# 5569521, Uncharacterized protein in Aedes aegypti

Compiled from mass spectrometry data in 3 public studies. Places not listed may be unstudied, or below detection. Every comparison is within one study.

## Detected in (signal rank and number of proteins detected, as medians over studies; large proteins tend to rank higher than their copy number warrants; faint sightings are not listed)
- midgut  rank 540 of 2900 (1 study)
- Aag-2 cells (Aedes aegypti with Chikungunya virus)  rank 400 of 1300 (1 study)
- Aag-2 cells  rank 440 of 1400 (1 study)
- testis (Aedes aegypti with Wolbachia pipientis)  rank 770 of 2400 (1 study)
- embryo (Aedes aegypti with Wolbachia pipientis)  rank 590 of 1000 (1 study)